# Proteome of early latex-bead phagosomes from resting mouse bone marrow-derived dendritic cells (rows 1–377 of 2265)

Dendritic cells grown from mouse bone marrow were fed latex beads coupled to ovalbumin. Phagosomes were isolated 15 minutes after uptake from cells that had not been stimulated with LPS. Because latex beads are buoyant, bead-containing phagosomes can be floated away from most other membranes. At this early stage the phagosome is still maturing through fusion with endosomes and, later, lysosomes.

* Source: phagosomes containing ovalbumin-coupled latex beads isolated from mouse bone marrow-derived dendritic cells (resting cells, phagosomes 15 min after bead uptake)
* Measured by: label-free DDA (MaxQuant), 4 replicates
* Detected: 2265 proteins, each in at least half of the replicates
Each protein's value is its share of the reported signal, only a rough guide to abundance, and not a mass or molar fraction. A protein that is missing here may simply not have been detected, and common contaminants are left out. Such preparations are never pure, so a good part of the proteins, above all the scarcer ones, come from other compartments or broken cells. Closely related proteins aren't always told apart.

| Gene name | Protein | Amount (%) | Seen in |
| --- | --- | --- | --- |
| Vim | Vimentin | 9.6 | 4/4 |
| Actg1 | Actin, cytoplasmic 2 | 7 | 4/4 |
| Actb | Actin, cytoplasmic 1 | 5.8 | 4/4 |
| Anxa1 | Annexin A1 | 2.5 | 4/4 |
| Hspa5 | Endoplasmic reticulum chaperone BiP | 2.2 | 4/4 |
| Myh9 | Myosin-9 | 1.9 | 4/4 |
| Itgb2 | Integrin beta | 1.7 | 4/4 |
| Ahnak | Protein Ahnak | 1.3 | 4/4 |
| Anxa4 | Annexin A4 | 1.2 | 4/4 |
| Anxa2 | Annexin A2 | 1.2 | 4/4 |
| Pdia3 | Protein disulfide-isomerase A3 | 1 | 4/4 |
| Canx | Calnexin | 0.99 | 4/4 |
| Ddx3x | ATP-dependent RNA helicase DDX3X | 0.92 | 4/4 |
| Eef1a1 | Elongation factor 1-alpha 1 | 0.91 | 4/4 |
| Atp5f1b | ATP synthase F(1) complex catalytic subunit beta, mitochondrial | 0.85 | 4/4 |
| Myof | Myoferlin | 0.83 | 4/4 |
| Pdia4 | Protein disulfide-isomerase A4 | 0.8 | 4/4 |
| P4hb | Protein disulfide-isomerase | 0.79 | 4/4 |
| Hsp90b1 | Endoplasmin | 0.78 | 4/4 |
| Ctsd | Cathepsin D | 0.76 | 4/4 |
| Pdia6 | Protein disulfide-isomerase A6 | 0.65 | 4/4 |
| Ncl | Nucleolin | 0.65 | 4/4 |
| Gpnmb | Transmembrane glycoprotein NMB | 0.64 | 4/4 |
| Atp6v1b2 | V-type proton ATPase subunit B, brain isoform | 0.64 | 4/4 |
| Calr | Calreticulin | 0.63 | 4/4 |
| Rps17 | Small ribosomal subunit protein eS17 | 0.61 | 4/4 |
| Rpl23a | Large ribosomal subunit protein uL23 | 0.59 | 4/4 |
| Hnrnpa2b1 | Heterogeneous nuclear ribonucleoproteins A2/B1 | 0.58 | 4/4 |
| Ddx5 | Probable ATP-dependent RNA helicase DDX5 | 0.55 | 4/4 |
| Lrpap1 | Alpha-2-macroglobulin receptor-associated protein | 0.54 | 4/4 |
| Rpn1 | Dolichyl-diphosphooligosaccharide--protein glycosyltransferase subunit 1 | 0.53 | 4/4 |
| Cltc | Clathrin heavy chain 1 | 0.52 | 4/4 |
| Tuba1b | Tubulin alpha-1B chain | 0.51 | 4/4 |
| Msn | Moesin | 0.51 | 4/4 |
| Rps3a | Small ribosomal subunit protein eS1 | 0.45 | 4/4 |
| Rps19 | Small ribosomal subunit protein eS19 | 0.42 | 4/4 |
| Hnrnpm | Heterogeneous nuclear ribonucleoprotein M | 0.4 | 4/4 |
| Esyt1 | Extended synaptotagmin-1 | 0.38 | 4/4 |
| Hspa8 | Heat shock cognate 71 kDa protein | 0.37 | 4/4 |
| Atp5f1a | ATP synthase F(1) complex subunit alpha, mitochondrial | 0.37 | 4/4 |
| Rpl30 | Large ribosomal subunit protein eL30 | 0.36 | 4/4 |
| Bcap31 | B-cell receptor-associated protein 31 | 0.34 | 4/4 |
| Itgam | Integrin alpha M, isoform CRA_a | 0.33 | 4/4 |
| Rps27a | Ubiquitin-ribosomal protein eS31 fusion protein | 0.32 | 4/4 |
| Gapdh | Glyceraldehyde-3-phosphate dehydrogenase | 0.32 | 4/4 |
| Cybb | NADPH oxidase 2 | 0.3 | 4/4 |
| Hnrnpa0 | Heterogeneous nuclear ribonucleoprotein A0 | 0.3 | 4/4 |
| Rpl13 | Large ribosomal subunit protein eL13 | 0.3 | 4/4 |
| Lyz2 | Lysozyme C-2 | 0.29 | 4/4 |
| Plec | Plectin | 0.29 | 4/4 |
| Rab1a | Ras-related protein Rab-1A | 0.28 | 4/4 |
| Rps7 | Small ribosomal subunit protein eS7 | 0.28 | 4/4 |
| Capg | Capping protein (Actin filament), gelsolin-like | 0.27 | 4/4 |
| Erp29 | Endoplasmic reticulum resident protein 29 | 0.27 | 4/4 |
| H4c1 | Histone H4 | 0.26 | 4/4 |
| Rps14 | Small ribosomal subunit protein uS11 | 0.26 | 4/4 |
| Serbp1 | SERPINE1 mRNA-binding protein 1 | 0.26 | 4/4 |
| Tln1 | Talin-1 | 0.24 | 4/4 |
| Ifitm3 | Interferon-induced transmembrane protein 3 | 0.24 | 4/4 |
| Atp6v1d | V-type proton ATPase subunit D | 0.24 | 4/4 |
| Msr1 | Macrophage scavenger receptor types I and II | 0.24 | 4/4 |
| Fkbp15 | FK506-binding protein 15 | 0.24 | 4/4 |
| Vasp | Vasodilator-stimulated phosphoprotein | 0.23 | 4/4 |
| Cfl1 | Cofilin-1 | 0.23 | 4/4 |
| Rab8b | Ras-related protein Rab-8B | 0.23 | 4/4 |
| Tubb5 | Tubulin beta-5 chain | 0.23 | 4/4 |
| Lsp1 | Lymphocyte-specific protein 1 | 0.21 | 4/4 |
| Ckap4 | Cytoskeleton-associated protein 4 | 0.21 | 4/4 |
| Rpl26 | Large ribosomal subunit protein uL24 | 0.21 | 4/4 |
| Gnai2 | Guanine nucleotide-binding protein G(i) subunit alpha-2 | 0.21 | 4/4 |
| Rpl34 | Large ribosomal subunit protein eL34 | 0.21 | 4/4 |
| Ppia | Peptidyl-prolyl cis-trans isomerase A | 0.21 | 4/4 |
| Hnrnpu | Heterogeneous nuclear ribonucleoprotein U | 0.2 | 4/4 |
| Ass1 | Argininosuccinate synthase | 0.2 | 4/4 |
| Rps5 | Small ribosomal subunit protein uS7 | 0.2 | 4/4 |
| Acaa1a | 3-ketoacyl-CoA thiolase A, peroxisomal | 0.2 | 4/4 |
| Rpl23 | Large ribosomal subunit protein uL14 | 0.2 | 4/4 |
| Atp2a2 | Sarcoplasmic/endoplasmic reticulum calcium ATPase 2 | 0.2 | 4/4 |
| Rrbp1 | Ribosome-binding protein 1 | 0.2 | 4/4 |
| Iqgap1 | Ras GTPase-activating-like protein IQGAP1 | 0.19 | 4/4 |
| Gm10036 | Uncharacterized protein | 0.19 | 4/4 |
| Gnb1 | Guanine nucleotide-binding protein G(I)/G(S)/G(T) subunit beta-1 | 0.19 | 4/4 |
| Rps2 | Small ribosomal subunit protein uS5 | 0.18 | 4/4 |
| Rab7a | Ras-related protein Rab-7a | 0.18 | 4/4 |
| H1-2 | Histone H1.2 | 0.18 | 4/4 |
| Rbmxl1 | RNA binding motif protein, X-linked-like-1 | 0.17 | 4/4 |
| Cyba | Cytochrome b-245 light chain | 0.17 | 4/4 |
| Prdx1 | Peroxiredoxin-1 | 0.17 | 4/4 |
| Mgl2 | Macrophage galactose N-acetyl-galactosamine specific lectin 2 | 0.17 | 4/4 |
| Atp6v0a1 | V-type proton ATPase 116 kDa subunit a 1 | 0.17 | 4/4 |
| H2-Ab1 | H-2 class II histocompatibility antigen, A beta chain | 0.16 | 4/4 |
| Hspa9 | Stress-70 protein, mitochondrial | 0.16 | 4/4 |
| Ctsz | Cathepsin Z | 0.16 | 4/4 |
| Gm2a | Ganglioside GM2 activator | 0.16 | 4/4 |
| Hspd1 | 60 kDa heat shock protein, mitochondrial | 0.16 | 4/4 |
| Colgalt1 | Procollagen galactosyltransferase 1 | 0.15 | 4/4 |
| Gnb2 | Guanine nucleotide-binding protein G(I)/G(S)/G(T) subunit beta-2 | 0.15 | 4/4 |
| Rab5c | Ras-related protein Rab-5C | 0.15 | 4/4 |
| Ssb | Lupus La protein homolog | 0.15 | 4/4 |
| Gm16477 | Uncharacterized protein | 0.15 | 4/4 |
| Vcp | Transitional endoplasmic reticulum ATPase | 0.15 | 4/4 |
| Atp6v1e1 | V-type proton ATPase subunit E 1 | 0.14 | 4/4 |
| M6pr | Cation-dependent mannose-6-phosphate receptor | 0.14 | 4/4 |
| Eif4h | Eukaryotic translation initiation factor 4H | 0.14 | 4/4 |
| Flna | Filamin, alpha | 0.14 | 4/4 |
| Rps3 | Small ribosomal subunit protein uS3 | 0.14 | 4/4 |
| Rpl31 | Large ribosomal subunit protein eL31 | 0.14 | 4/4 |
| Rbm14 | RNA-binding protein 14 | 0.14 | 4/4 |
| Rps11 | Small ribosomal subunit protein uS17 | 0.14 | 4/4 |
| Spcs2 | Signal peptidase complex subunit 2 | 0.14 | 4/4 |
| Cdc42 | Cell division control protein 42 homolog | 0.13 | 4/4 |
| Rps6 | Small ribosomal subunit protein eS6 | 0.13 | 4/4 |
| Phb1 | Prohibitin 1 | 0.13 | 4/4 |
| Srsf3 | Serine/arginine-rich splicing factor 3 | 0.13 | 4/4 |
| H2-K1 | H-2 class I histocompatibility antigen, K-B alpha chain | 0.13 | 4/4 |
| Poldip3 | Polymerase delta-interacting protein 3 | 0.13 | 4/4 |
| Actr1a | Alpha-centractin | 0.13 | 4/4 |
| Lrp1 | Prolow-density lipoprotein receptor-related protein 1 | 0.13 | 4/4 |
| Atp6v1a | V-type proton ATPase catalytic subunit A | 0.12 | 4/4 |
| Flot1 | Flotillin-1 | 0.12 | 4/4 |
| Ptprc | Receptor-type tyrosine-protein phosphatase C | 0.12 | 4/4 |
| S100a9 | Protein S100-A9 | 0.12 | 4/4 |
| Lpcat2 | Lysophosphatidylcholine acyltransferase 2 | 0.12 | 4/4 |
| Dnajb11 | DnaJ homolog subfamily B member 11 | 0.12 | 4/4 |
| Rhog | Rho-related GTP-binding protein RhoG | 0.12 | 4/4 |
| Alyref | THO complex subunit 4 | 0.11 | 4/4 |
| Myl6 | Myosin light polypeptide 6 | 0.11 | 4/4 |
| Atp6v0d1 | V-type proton ATPase subunit d 1 | 0.11 | 4/4 |
| Prkcb | Protein kinase C beta type | 0.11 | 4/4 |
| Plaur | Urokinase plasminogen activator surface receptor | 0.11 | 4/4 |
| Safb | Scaffold attachment factor B1 | 0.11 | 4/4 |
| Hnrnpl | Heterogeneous nuclear ribonucleoprotein L | 0.11 | 4/4 |
| Eif3m | Eukaryotic translation initiation factor 3 subunit M | 0.11 | 4/4 |
| Lamtor1 | Ragulator complex protein LAMTOR1 | 0.11 | 4/4 |
| Rps12 | Small ribosomal subunit protein eS12 | 0.11 | 4/4 |
| Rpl17 | Large ribosomal subunit protein uL22 | 0.11 | 4/4 |
| Rpl37a | Large ribosomal subunit protein eL43 | 0.11 | 4/4 |
| Tubb4b | Tubulin beta-4B chain | 0.11 | 4/4 |
| Ezr | Ezrin | 0.11 | 3/4 |
| Rpl8 | Large ribosomal subunit protein uL2 | 0.1 | 4/4 |
| Cap1 | Adenylyl cyclase-associated protein 1 | 0.1 | 4/4 |
| Rpl35a | Large ribosomal subunit protein eL33 | 0.1 | 4/4 |
| Ero1a | ERO1-like protein alpha | 0.1 | 4/4 |
| H2-D1 | H-2 class I histocompatibility antigen, D-B alpha chain | 0.1 | 4/4 |
| Itsn2 | Intersectin-2 | 0.1 | 4/4 |
| H3c2 | Histone H3.2 | 0.1 | 4/4 |
| Ehd1 | EH domain-containing protein 1 | 0.1 | 4/4 |
| Gpx4 | Phospholipid hydroperoxide glutathione peroxidase GPX4 | 0.1 | 4/4 |
| Rps4x | Small ribosomal subunit protein eS4 | 0.1 | 4/4 |
| Hnrnpa3 | Heterogeneous nuclear ribonucleoprotein A3 | 0.1 | 4/4 |
| Rtn4 | Reticulon-4 | 0.1 | 4/4 |
| Anxa5 | Annexin A5 | 0.1 | 4/4 |
| Anpep | Aminopeptidase N | 0.1 | 4/4 |
| Rps9 | Small ribosomal subunit protein uS4 | 0.099 | 4/4 |
| Ncf1 | Neutrophil cytosol factor 1 | 0.099 | 4/4 |
| Rpl9 | Large ribosomal subunit protein uL6 | 0.098 | 4/4 |
| Glud1 | Glutamate dehydrogenase 1, mitochondrial | 0.098 | 4/4 |
| Atp6v1c1 | V-type proton ATPase subunit C 1 | 0.096 | 4/4 |
| Evl | Ena/VASP-like protein | 0.096 | 4/4 |
| Hnrnpc | Heterogeneous nuclear ribonucleoproteins C1/C2 | 0.095 | 4/4 |
| Map4 | Microtubule-associated protein 4 | 0.094 | 4/4 |
| Hyou1 | Hypoxia up-regulated protein 1 | 0.094 | 4/4 |
| Snap23 | Synaptosomal-associated protein 23 | 0.094 | 4/4 |
| Rpl3 | Large ribosomal subunit protein uL3 | 0.093 | 4/4 |
| Ddx42 | ATP-dependent RNA helicase DDX42 | 0.093 | 4/4 |
| Sarnp | SAP domain-containing ribonucleoprotein | 0.092 | 4/4 |
| P2rx4 | P2X purinoceptor | 0.092 | 4/4 |
| Diap1 | Protein diaphanous homolog 1 | 0.092 | 4/4 |
| Slc25a5 | ADP/ATP translocase 2 | 0.091 | 4/4 |
| Rpl5 | Large ribosomal subunit protein uL18 | 0.091 | 4/4 |
| Zmpste24 | CAAX prenyl protease 1 homolog | 0.091 | 4/4 |
| Arhgap1 | Rho GTPase-activating protein 1 | 0.09 | 4/4 |
| Hnrnpk | Heterogeneous nuclear ribonucleoprotein K | 0.089 | 4/4 |
| Eif4b | Eukaryotic translation initiation factor 4B | 0.089 | 4/4 |
| Asph | Aspartyl/asparaginyl beta-hydroxylase | 0.089 | 4/4 |
| Hck | Tyrosine-protein kinase HCK | 0.089 | 4/4 |
| Gsn | Gelsolin | 0.088 | 4/4 |
| Rpl29 | Large ribosomal subunit protein eL29 | 0.087 | 4/4 |
| Sdf2l1 | Stromal cell-derived factor 2-like protein 1 | 0.087 | 4/4 |
| Sf1 | Splicing factor 1 | 0.087 | 4/4 |
| Rps27 | Small ribosomal subunit protein eS27 | 0.087 | 4/4 |
| Washc2 | WASH complex subunit 2 | 0.086 | 4/4 |
| Ganab | Neutral alpha-glucosidase AB | 0.086 | 3/4 |
| Immt | MICOS complex subunit Mic60 | 0.086 | 4/4 |
| Cfp | Properdin | 0.086 | 4/4 |
| Rpl4 | Large ribosomal subunit protein uL4 | 0.085 | 4/4 |
| Ahnak2 | Protein Ahnak2 | 0.085 | 4/4 |
| Acan | Aggrecan core protein | 0.084 | 4/4 |
| Stx7 | Syntaxin 7 | 0.084 | 4/4 |
| Scamp1 | Secretory carrier-associated membrane protein 1 | 0.083 | 4/4 |
| Npm1 | Nucleophosmin | 0.083 | 4/4 |
| Rps20 | Small ribosomal subunit protein uS10 | 0.083 | 3/4 |
| Fbl | rRNA 2'-O-methyltransferase fibrillarin | 0.083 | 4/4 |
| Ybx1 | Y-box-binding protein 1 | 0.082 | 4/4 |
| Atp5c1 | ATP synthase subunit gamma | 0.082 | 4/4 |
| Eps15l1 | Epidermal growth factor receptor substrate 15-like 1 | 0.081 | 4/4 |
| Rpl7 | Large ribosomal subunit protein uL30 | 0.081 | 4/4 |
| Erp44 | Endoplasmic reticulum resident protein 44 | 0.081 | 4/4 |
| Basp1 | Brain acid soluble protein 1 | 0.08 | 4/4 |
| Rpl10a | Ribosomal protein | 0.079 | 4/4 |
| Agps | Alkyldihydroxyacetonephosphate synthase, peroxisomal | 0.078 | 4/4 |
| Ap2m1 | AP-2 complex subunit mu | 0.077 | 3/4 |
| Cd74 | H-2 class II histocompatibility antigen gamma chain | 0.077 | 4/4 |
| Snw1 | SNW domain-containing protein 1 | 0.076 | 4/4 |
| 5031439G07Rik | Protein 5031439G07Rik | 0.076 | 4/4 |
| Ptbp1 | MCG13402, isoform CRA_d | 0.076 | 4/4 |
| Cmtm7 | CKLF-like MARVEL transmembrane domain-containing protein 7 | 0.075 | 4/4 |
| Arhgap25 | Rho GTPase-activating protein 25 | 0.075 | 4/4 |
| Pabpc1 | Polyadenylate-binding protein 1 | 0.072 | 4/4 |
| Eif4g2 | Eukaryotic translation initiation factor 4 gamma 2 | 0.072 | 4/4 |
| B2m | Beta-2-microglobulin | 0.071 | 4/4 |
| Irf2bp2 | Interferon regulatory factor 2-binding protein 2 | 0.071 | 4/4 |
| Syk | Tyrosine-protein kinase SYK | 0.071 | 4/4 |
| Rps21 | Small ribosomal subunit protein eS21 | 0.07 | 4/4 |
| Mdh2 | Malate dehydrogenase, mitochondrial | 0.069 | 4/4 |
| Lamp1 | Lysosome-associated membrane glycoprotein 1 | 0.069 | 4/4 |
| Hsp90ab1 | Heat shock protein HSP 90-beta | 0.069 | 4/4 |
| Flot2 | Flotillin-2 | 0.069 | 4/4 |
| Pdlim5 | PDZ and LIM domain protein 5 | 0.068 | 4/4 |
| Prpf40a | Pre-mRNA-processing factor 40 homolog A | 0.068 | 3/4 |
| Arfgap2 | ADP-ribosylation factor GTPase-activating protein 2 | 0.067 | 4/4 |
| FAM120A | Constitutive coactivator of PPAR-gamma-like protein 1 | 0.067 | 4/4 |
| Cd44 | CD44 antigen | 0.066 | 4/4 |
| Prdx5 | Peroxiredoxin-5, mitochondrial | 0.066 | 4/4 |
| Chchd3 | Coiled-coil-helix-coiled-coil-helix domain-containing protein 3, mitochondrial | 0.066 | 4/4 |
| Rpl18 | Large ribosomal subunit protein eL18 | 0.065 | 4/4 |
| Tapbp | Tapasin | 0.065 | 4/4 |
| Slc12a9 | Solute carrier family 12 member 9 | 0.065 | 4/4 |
| Ripk3 | Receptor-interacting serine/threonine-protein kinase 3 | 0.065 | 4/4 |
| Cd9 | CD9 antigen | 0.064 | 3/4 |
| Vta1 | Vacuolar protein sorting-associated protein VTA1 homolog | 0.064 | 4/4 |
| Lnpep | Leucyl-cystinyl aminopeptidase | 0.064 | 4/4 |
| Chmp2b | Charged multivesicular body protein 2b | 0.064 | 4/4 |
| Vcl | Vinculin | 0.064 | 3/4 |
| Rps26 | Small ribosomal subunit protein eS26 | 0.064 | 4/4 |
| Atp2a3 | Sarcoplasmic/endoplasmic reticulum calcium ATPase 3 | 0.064 | 4/4 |
| Ppp1r18 | Phostensin | 0.064 | 4/4 |
| Tagln2 | Transgelin-2 | 0.064 | 4/4 |
| Hnrnpul2 | Heterogeneous nuclear ribonucleoprotein U-like protein 2 | 0.063 | 4/4 |
| Mvp | Major vault protein | 0.062 | 4/4 |
| Vps35 | Vacuolar protein sorting-associated protein 35 | 0.062 | 4/4 |
| Rpl28 | Large ribosomal subunit protein eL28 | 0.062 | 4/4 |
| Vti1b | Vesicle transport through interaction with t-SNAREs 1B homolog | 0.062 | 4/4 |
| Lcp1 | Plastin-2 | 0.062 | 4/4 |
| Hmgb1 | High mobility group protein B1 | 0.062 | 4/4 |
| Osbpl8 | Oxysterol-binding protein-related protein 8 | 0.062 | 4/4 |
| Thrap3 | Thyroid hormone receptor-associated protein 3 | 0.062 | 4/4 |
| Coro1c | Coronin-1C | 0.061 | 4/4 |
| Nceh1 | Neutral cholesterol ester hydrolase 1 | 0.061 | 4/4 |
| Rab1b | Ras-related protein Rab-1B | 0.061 | 4/4 |
| Agfg2 | Arf-GAP domain and FG repeat-containing protein 2 | 0.06 | 4/4 |
| H1-4 | Histone H1.4 | 0.06 | 4/4 |
| Rps10 | Small ribosomal subunit protein eS10 | 0.06 | 4/4 |
| Atp1a1 | Sodium/potassium-transporting ATPase subunit alpha-1 | 0.06 | 4/4 |
| Rab8a | Ras-related protein Rab-8A | 0.06 | 3/4 |
| Itgax | Integrin alpha-X | 0.059 | 4/4 |
| Eif4g1 | Eukaryotic translation initiation factor 4 gamma 1 | 0.059 | 4/4 |
| Syncrip | Heterogeneous nuclear ribonucleoprotein Q | 0.058 | 4/4 |
| Snap29 | Synaptosomal-associated protein 29 | 0.058 | 4/4 |
| Hip1 | Huntingtin-interacting protein 1 | 0.058 | 3/4 |
| Acox3 | Peroxisomal acyl-coenzyme A oxidase 3 | 0.057 | 4/4 |
| Myo1f | Myosin IF | 0.056 | 4/4 |
| Vat1 | Synaptic vesicle membrane protein VAT-1 homolog | 0.056 | 4/4 |
| Gpx1 | Glutathione peroxidase 1 | 0.056 | 4/4 |
| Anxa6 | Annexin A6 | 0.056 | 4/4 |
| Rpl36a | Large ribosomal subunit protein eL42 | 0.055 | 4/4 |
| Pdcd6ip | Programmed cell death 6-interacting protein | 0.055 | 4/4 |
| Dhrs1 | Dehydrogenase/reductase SDR family member 1 | 0.055 | 4/4 |
| Tcirg1 | A3 subunit of vacuolar-adenosine triphosphatase | 0.055 | 4/4 |
| Mtdh | Protein LYRIC | 0.054 | 4/4 |
| Eif3d | Eukaryotic translation initiation factor 3 subunit D | 0.054 | 4/4 |
| Dync1h1 | Cytoplasmic dynein 1 heavy chain 1 | 0.054 | 4/4 |
| Anxa7 | Annexin A7 | 0.054 | 4/4 |
| Phb2 | Prohibitin-2 | 0.054 | 4/4 |
| Stom | Stomatin | 0.053 | 4/4 |
| Psap | Sulfated glycoprotein 1 | 0.053 | 4/4 |
| Dab2 | Disabled homolog 2 | 0.053 | 4/4 |
| Gpd2 | Glycerol-3-phosphate dehydrogenase, mitochondrial | 0.053 | 4/4 |
| Rpl12 | Large ribosomal subunit protein uL11 | 0.052 | 4/4 |
| Stx8 | Syntaxin-8 | 0.052 | 4/4 |
| Hnrnpab | Heterogeneous nuclear ribonucleoprotein A/B | 0.052 | 4/4 |
| Raver1 | Ribonucleoprotein PTB-binding 1 | 0.052 | 4/4 |
| Sept7 | Septin-7 | 0.052 | 4/4 |
| Stx12 | Syntaxin-12 | 0.052 | 4/4 |
| Prkcsh | Glucosidase 2 subunit beta | 0.052 | 4/4 |
| Chmp5 | Charged multivesicular body protein 5 | 0.051 | 4/4 |
| Ywhaz | 14-3-3 protein zeta/delta | 0.051 | 4/4 |
| Rap1a | Ras-related protein Rap-1A | 0.051 | 4/4 |
| Ap2a1 | AP-2 complex subunit alpha-1 | 0.051 | 4/4 |
| Rps13 | Small ribosomal subunit protein uS15 | 0.051 | 4/4 |
| Cnpy3 | Protein canopy homolog 3 | 0.05 | 4/4 |
| Igf2r | Cation-independent mannose-6-phosphate receptor | 0.05 | 4/4 |
| Rrp9 | U3 small nucleolar RNA-interacting protein 2 | 0.05 | 3/4 |
| Mlec | Malectin | 0.05 | 4/4 |
| Lcp2 | Lymphocyte cytosolic protein 2 | 0.05 | 4/4 |
| Sipa1l3 | Signal-induced proliferation-associated 1-like protein 3 | 0.05 | 2/4 |
| Rpl19 | Large ribosomal subunit protein eL19 | 0.05 | 4/4 |
| Eef2 | Elongation factor 2 | 0.049 | 4/4 |
| Thbs1 | Thrombospondin-1 | 0.049 | 4/4 |
| Npc1 | NPC intracellular cholesterol transporter 1 | 0.049 | 4/4 |
| Ctss | Cathepsin S | 0.048 | 4/4 |
| Arfgap3 | ADP-ribosylation factor GTPase-activating protein 3 | 0.048 | 3/4 |
| Coro1a | Coronin-1A | 0.048 | 4/4 |
| Aco2 | Aconitate hydratase, mitochondrial | 0.047 | 4/4 |
| Anxa3 | Annexin A3 | 0.047 | 4/4 |
| Cse1l | Exportin-2 | 0.047 | 3/4 |
| Rbms1 | RNA-binding motif, single-stranded-interacting protein 1 | 0.047 | 4/4 |
| Hnrnph1 | Heterogeneous nuclear ribonucleoprotein H | 0.047 | 4/4 |
| Hcls1 | Hematopoietic lineage cell-specific protein | 0.047 | 4/4 |
| Picalm | Phosphatidylinositol-binding clathrin assembly protein | 0.046 | 4/4 |
| Rpl10 | 60S ribosomal protein L10 | 0.046 | 3/4 |
| Prrc2c | Protein PRRC2C | 0.046 | 4/4 |
| Gng12 | Guanine nucleotide-binding protein G(I)/G(S)/G(O) subunit gamma-12 | 0.046 | 4/4 |
| Rab11fip5 | Rab11 family-interacting protein 5 | 0.046 | 4/4 |
| Lrrc59 | Leucine-rich repeat-containing protein 59 | 0.046 | 4/4 |
| Cat | Catalase | 0.046 | 4/4 |
| Aifm1 | Apoptosis-inducing factor 1, mitochondrial | 0.046 | 4/4 |
| Srp19 | Signal recognition particle 19 kDa protein | 0.045 | 4/4 |
| Arl8b | ADP-ribosylation factor-like protein 8B | 0.045 | 4/4 |
| Atxn2l | Ataxin-2-like protein | 0.045 | 4/4 |
| Flii | Protein flightless-1 homolog | 0.045 | 4/4 |
| Scamp3 | Secretory carrier-associated membrane protein 3 | 0.045 | 4/4 |
| Fndc3a | Fibronectin type-III domain-containing protein 3A | 0.045 | 4/4 |
| Ptgs1 | Prostaglandin G/H synthase 1 | 0.044 | 4/4 |
| Rpl14 | Large ribosomal subunit protein eL14 | 0.044 | 4/4 |
| Sfpq | Splicing factor, proline- and glutamine-rich | 0.044 | 4/4 |
| Snd1 | Staphylococcal nuclease domain-containing protein 1 | 0.044 | 4/4 |
| Rpl6 | Large ribosomal subunit protein eL6 | 0.044 | 4/4 |
| Eif3h | Eukaryotic translation initiation factor 3 subunit H | 0.044 | 4/4 |
| Sdcbp | MCG4375, isoform CRA_b | 0.043 | 4/4 |
| Vapa | Vesicle-associated membrane protein-associated protein A | 0.043 | 3/4 |
| Rab5b | Ras-related protein Rab-5B | 0.043 | 4/4 |
| Tardbp | TAR DNA-binding protein 43 | 0.043 | 4/4 |
| Gm10250 |  | 0.042 | 4/4 |
| Srp68 | Signal recognition particle subunit SRP68 | 0.042 | 4/4 |
| Emd | Emerin | 0.042 | 4/4 |
| Khdrbs1 | KH domain-containing, RNA-binding, signal transduction-associated protein 1 | 0.042 | 4/4 |
| Vps18 | Vacuolar protein sorting-associated protein 18 homolog | 0.042 | 4/4 |
| Nsf | Vesicle-fusing ATPase | 0.041 | 4/4 |
| Rpl38 | Large ribosomal subunit protein eL38 | 0.041 | 3/4 |
| Pcbp1 | Poly(rC)-binding protein 1 | 0.041 | 4/4 |
| Anxa11 | Annexin A11 | 0.04 | 4/4 |
| Uqcrfs1 | Cytochrome b-c1 complex subunit Rieske, mitochondrial | 0.04 | 4/4 |
| Sowahc | Ankyrin repeat domain-containing protein SOWAHC | 0.04 | 4/4 |
| Sh3bp1 | SH3 domain-binding protein 1 | 0.04 | 4/4 |
| Lasp1 | LIM and SH3 domain protein 1 | 0.04 | 4/4 |
| Copa | Coatomer subunit alpha | 0.04 | 4/4 |
| Actr1b | Beta-centractin | 0.04 | 4/4 |
| Hmha1 | Histocompatibility (Minor) HA-1, isoform CRA_a | 0.04 | 4/4 |
| Fkbp8 | Peptidyl-prolyl cis-trans isomerase FKBP8 | 0.039 | 4/4 |
| Lrrc25 | Leucine-rich repeat-containing protein 25 | 0.039 | 4/4 |
| Tra2b | Transformer-2 protein homolog beta | 0.039 | 3/4 |
| Itgb1 | Integrin beta-1 | 0.039 | 4/4 |
| Cnpy2 | Protein canopy homolog 2 | 0.039 | 4/4 |
| Hnrnpa1 | Heterogeneous nuclear ribonucleoprotein A1 | 0.039 | 4/4 |
| Srp54 | Signal recognition particle subunit SRP54 | 0.039 | 4/4 |
| Got2 | Aspartate aminotransferase, mitochondrial | 0.039 | 4/4 |
| Ywhag | 14-3-3 protein gamma | 0.038 | 4/4 |
| Snx2 | Sorting nexin-2 | 0.038 | 4/4 |
| Vamp3 | Vesicle-associated membrane protein 3 | 0.038 | 4/4 |
| Ptpn1 | Tyrosine-protein phosphatase non-receptor type 1 | 0.038 | 4/4 |
| Elavl1 | ELAV-like protein 1 | 0.038 | 4/4 |
| Vapb | Vesicle-associated membrane protein, associated protein B and C | 0.038 | 3/4 |
| Stt3b | Dolichyl-diphosphooligosaccharide--protein glycosyltransferase subunit STT3B | 0.038 | 3/4 |
| Rab11b | Ras-related protein Rab-11B | 0.037 | 4/4 |
| Eif3a | Eukaryotic translation initiation factor 3 subunit A | 0.037 | 4/4 |
| Unc13d | Protein unc-13 homolog D | 0.037 | 4/4 |
| Ik | Protein Red | 0.037 | 3/4 |
| Ssrp1 | FACT complex subunit SSRP1 | 0.037 | 4/4 |
| Chmp1a | Charged multivesicular body protein 1a | 0.037 | 4/4 |
| Eif5a | Eukaryotic translation initiation factor 5A-1 | 0.037 | 3/4 |
| Atp6v1g1 | V-type proton ATPase subunit G 1 | 0.037 | 4/4 |
| Pla2g7 | Platelet-activating factor acetylhydrolase | 0.036 | 4/4 |
| Sgpl1 | Sphingosine-1-phosphate lyase 1 | 0.036 | 4/4 |
| Prpf31 | U4/U6 small nuclear ribonucleoprotein Prp31 | 0.036 | 4/4 |
| Ccdc88b | Coiled-coil domain-containing protein 88B | 0.036 | 4/4 |
| Rhoa | Transforming protein RhoA | 0.036 | 4/4 |

Cytoskeletal proteins such as vimentin, actins and myosin-9 are among the most abundant, alongside annexins that bind membranes. Phagosome-associated proteins are present, including the Mac-1 integrin subunits Itgam and Itgb2, the NADPH oxidase subunit Cybb, cathepsin D, lysozyme and a V-ATPase subunit. ER chaperones (BiP, calnexin, calreticulin, several protein disulfide isomerases) and ribosomal proteins are also abundant, which partly reflects material that co-purifies with bead phagosomes. Values are each protein's share of total sample intensity, not absolute amounts.